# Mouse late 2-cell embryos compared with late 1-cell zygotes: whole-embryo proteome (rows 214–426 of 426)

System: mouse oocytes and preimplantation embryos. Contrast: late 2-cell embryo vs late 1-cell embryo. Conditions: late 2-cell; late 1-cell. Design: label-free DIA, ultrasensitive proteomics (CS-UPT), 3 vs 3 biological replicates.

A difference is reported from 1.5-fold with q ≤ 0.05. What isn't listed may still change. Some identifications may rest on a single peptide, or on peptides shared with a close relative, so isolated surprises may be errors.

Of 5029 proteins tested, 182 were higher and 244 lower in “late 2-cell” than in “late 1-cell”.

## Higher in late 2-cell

| Symbol | Fold change | q |
| --- | --- | --- |
| Son | 1.6-fold | 0.03 |
| Nolc1 | 1.6-fold | 0.03 |
| Gtpbp4 | 1.6-fold | 0.03 |
| Abcf2 | 1.6-fold | 0.01 |
| Zbed3 | 1.6-fold | 0.01 |
| Ptbp1 | 1.6-fold | 0.005 |
| Khdrbs1 | 1.6-fold | 0.04 |
| H1-3 | 1.6-fold | 0.05 |
| Zfand5 | 1.6-fold | 0.01 |
| Set | 1.5-fold | 0.03 |
| Ppm1a | 1.5-fold | 0.01 |
| Cul3 | 1.5-fold | 0.02 |
| Pcyt1a | 1.5-fold | 0.02 |
| Tcl1b3 | 1.5-fold | 0.02 |
| Rbm42 | 1.5-fold | 0.03 |

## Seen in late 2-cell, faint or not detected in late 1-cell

| Symbol | Replicates detected |
| --- | --- |
| Tdpoz2 | 3/3 |
| Ercc6 | 3/3 |
| Gm2a | 3/3 |
| Polr3g | 3/3 |
| Imp3 | 3/3 |
| Bend3 | 3/3 |
| Srfbp1 | 3/3 |
| Polr1e | 3/3 |
| Sesn2 | 3/3 |
| Surf6 | 3/3 |
| Dimt1 | 3/3 |
| L1td1 | 3/3 |
| Yy1 | 3/3 |
| Sp6 | 3/3 |
| Nudt4 | 3/3 |
| Cdk16 | 3/3 |
| Zcchc10 | 3/3 |
| Bnip3 | 3/3 |
| Kin | 3/3 |
| Slc16a6 | 3/3 |
| Plbd1 | 3/3 |
| Fbxo6 | 3/3 |
| Btbd18 | 3/3 |
| Prr11 | 3/3 |
| Nrxn1 | 3/3 |
| Ccdc137 | 3/3 |
| Itpkc | 3/3 |
| Chd8 | 3/3 |
| Utp15 | 3/3 |
| Dbr1 | 3/3 |
| Snip1 | 3/3 |
| Qki | 3/3 |
| Eif4ebp1 | 3/3 |
| Topors | 3/3 |
| Wdr74 | 3/3 |
| Ddx49 | 3/3 |
| Rnf7 | 3/3 |

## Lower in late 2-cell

| Gene | Fold change | q |
| --- | --- | --- |
| Blm | 2.6-fold | 0.04 |
| Nlrp4c | 2.6-fold | 0.05 |
| Celf2 | 2.6-fold | 0.006 |
| Edrf1 | 2.5-fold | 0.02 |
| Eif4g3 | 2.5-fold | 0.02 |
| Pcm1 | 2.5-fold | 0.0006 |
| Syf2 | 2.5-fold | 0.01 |
| Rnf34 | 2.5-fold | 0.003 |
| Scaf8 | 2.5-fold | 0.02 |
| Btbd10 | 2.5-fold | 0.01 |
| Oosp3 | 2.4-fold | 0.002 |
| Ccdc88b | 2.4-fold | 0.01 |
| Stk35 | 2.4-fold | 0.03 |
| Tinf2 | 2.4-fold | 0.03 |
| Resf1 | 2.4-fold | 0.003 |
| Fbxo42 | 2.4-fold | 0.006 |
| Suco | 2.3-fold | 0.04 |
| Usp19 | 2.3-fold | 0.0005 |
| Lsm14a | 2.3-fold | 0.0007 |
| H1.8 | 2.3-fold | 0.0003 |
| Fip1l1 | 2.3-fold | 0.0006 |
| Sin3a | 2.3-fold | 0.0008 |
| Dnmt3a | 2.3-fold | 0.003 |
| Dhrs13 | 2.3-fold | 0.03 |
| Satb1 | 2.3-fold | 0.02 |
| Chd4 | 2.3-fold | 0.001 |
| Fn3krp | 2.3-fold | 0.005 |
| Amn1 | 2.2-fold | 0.002 |
| Ints9 | 2.2-fold | 0.005 |
| Baz1b | 2.2-fold | 0.01 |
| Med18 | 2.2-fold | 0.005 |
| Tet3 | 2.2-fold | 0.002 |
| Bod1 | 2.2-fold | 0.005 |
| Gatad2b | 2.2-fold | 0.004 |
| Hpdl | 2.2-fold | 0.006 |
| Prrc2a | 2.2-fold | 0.02 |
| Kdm6a | 2.1-fold | 0.003 |
| Crnkl1 | 2.1-fold | 0.004 |
| Wrnip1 | 2.1-fold | 0.02 |
| Sptlc1 | 2.1-fold | 0.02 |
| Med20 | 2.1-fold | 0.01 |
| Esrp1 | 2.1-fold | 0.01 |
| Aurkc | 2.1-fold | 0.01 |
| Sfr1 | 2.1-fold | 0.003 |
| Nsmce3 | 2.1-fold | 0.004 |
| Phc2 | 2.1-fold | 0.04 |
| Cry1 | 2.1-fold | 0.04 |
| Mier3 | 2.1-fold | 0.02 |
| Ticrr | 2.1-fold | 0.03 |
| Hm13 | 2.1-fold | 0.003 |
| Atxn2l | 2.1-fold | 0.002 |
| Ero1b | 2.1-fold | 0.02 |
| Mllt10 | 2.1-fold | 0.009 |
| Trafd1 | 2-fold | 0.001 |
| Cep57l1 | 2-fold | 0.02 |
| Alkbh5 | 2-fold | 0.002 |
| Atat1 | 2-fold | 0.02 |
| Zfyve21 | 2-fold | 0.009 |
| Dnal4 | 2-fold | 0.05 |
| Timm23 | 2-fold | 0.01 |
| Phf1 | 2-fold | 0.003 |
| Kct2 | 2-fold | 0.04 |
| Ubac2 | 2-fold | 0.003 |
| Prpf6 | 2-fold | 0.002 |
| Rnf141 | 2-fold | 0.04 |
| Pdia5 | 1.9-fold | 0.002 |
| Snrnp27 | 1.9-fold | 0.05 |
| Atp13a1 | 1.9-fold | 0.002 |
| Rpap3 | 1.9-fold | 0.002 |
| Mta3 | 1.9-fold | 0.007 |
| Cdca5 | 1.9-fold | 0.01 |
| Parp12 | 1.9-fold | 0.01 |
| Prmt7 | 1.9-fold | 0.006 |
| Hmces | 1.9-fold | 0.002 |
| Rfpl4a | 1.9-fold | 0.004 |
| Tmem209 | 1.9-fold | 0.002 |
| Ep400 | 1.9-fold | 0.05 |
| Trim11 | 1.9-fold | 0.02 |
| Cpsf2 | 1.9-fold | 0.02 |
| Pttg1 | 1.9-fold | 0.01 |
| Fam83g | 1.8-fold | 0.002 |
| Hells | 1.8-fold | 0.04 |
| Fam117a | 1.8-fold | 0.03 |
| Smu1 | 1.8-fold | 0.01 |
| Med17 | 1.8-fold | 0.04 |
| Btrc | 1.8-fold | 0.04 |
| Cbx2 | 1.8-fold | 0.007 |
| Asz1 | 1.8-fold | 0.02 |
| Cox16 | 1.8-fold | 0.03 |
| Rnf123 | 1.8-fold | 0.002 |
| Gns | 1.8-fold | 0.01 |
| Ythdf3 | 1.8-fold | 0.004 |
| Rbbp4 | 1.8-fold | 0.005 |
| Pex3 | 1.8-fold | 0.02 |
| Rbbp7 | 1.7-fold | 0.01 |
| Paip2b | 1.7-fold | 0.01 |
| Elavl1 | 1.7-fold | 0.03 |
| Strip1 | 1.7-fold | 0.02 |
| Ptbp2 | 1.7-fold | 0.007 |
| Ctnnb1 | 1.7-fold | 0.002 |
| Cpsf1 | 1.7-fold | 0.03 |
| Nbr1 | 1.7-fold | 0.002 |
| Ubap2l | 1.7-fold | 0.02 |
| Bcl7c | 1.7-fold | 0.02 |
| Cfap97 | 1.7-fold | 0.003 |
| Lpcat4 | 1.7-fold | 0.04 |
| Zc3h14 | 1.7-fold | 0.02 |
| Trim32 | 1.7-fold | 0.05 |
| Gdf9 | 1.7-fold | 0.006 |
| Herc2 | 1.7-fold | 0.02 |
| Depdc7 | 1.7-fold | 0.004 |
| Fxr2 | 1.7-fold | 0.008 |
| Pole3 | 1.7-fold | 0.01 |
| Znf451 | 1.7-fold | 0.02 |
| Bmp15 | 1.7-fold | 0.05 |
| Add1 | 1.7-fold | 0.004 |
| Dcaf7 | 1.7-fold | 0.05 |
| Hsp90aa1 | 1.7-fold | 0.003 |
| Zc3h18 | 1.7-fold | 0.05 |
| G3bp2 | 1.7-fold | 0.002 |
| Cnpy4 | 1.7-fold | 0.02 |
| Ccdc12 | 1.6-fold | 0.03 |
| Hsd17b7 | 1.6-fold | 0.03 |
| Ybx1 | 1.6-fold | 0.02 |
| Rad17 | 1.6-fold | 0.05 |
| Pold3 | 1.6-fold | 0.05 |
| Mtfr1l | 1.6-fold | 0.03 |
| Nin | 1.6-fold | 0.03 |
| Stk25 | 1.6-fold | 0.02 |
| Asf1b | 1.6-fold | 0.02 |
| Kdm1b | 1.6-fold | 0.004 |
| Gpatch11 | 1.6-fold | 0.02 |
| Mastl | 1.6-fold | 0.02 |
| Pih1d1 | 1.6-fold | 0.04 |
| Rps23 | 1.6-fold | 0.006 |
| Mbtd1 | 1.6-fold | 0.03 |
| Timm17a | 1.6-fold | 0.02 |
| Akap1 | 1.6-fold | 0.005 |
| Stau1 | 1.6-fold | 0.04 |
| Spats2 | 1.6-fold | 0.02 |
| Ubap2 | 1.6-fold | 0.03 |
| Rbm26 | 1.6-fold | 0.02 |
| Numa1 | 1.6-fold | 0.01 |
| Rps19 | 1.6-fold | 0.02 |
| Rps24 | 1.6-fold | 0.03 |
| Cirbp | 1.5-fold | 0.02 |
| Gpat2 | 1.5-fold | 0.03 |
| Ddx11 | 1.5-fold | 0.02 |
| Pold1 | 1.5-fold | 0.02 |
| Tbcb | 1.5-fold | 0.02 |
| Rps6 | 1.5-fold | 0.02 |
| Srprb | 1.5-fold | 0.01 |
| Rpl14 | 1.5-fold | 0.02 |
| Fxr1 | 1.5-fold | 0.01 |
| Akt1 | 1.5-fold | 0.03 |
| Dcaf1 | 1.5-fold | 0.03 |
| Rpusd4 | 1.5-fold | 0.02 |
| Specc1l | 1.5-fold | 0.04 |
| Raver1 | 1.5-fold | 0.04 |
| Rps27l | 1.5-fold | 0.01 |
| Rps8 | 1.5-fold | 0.009 |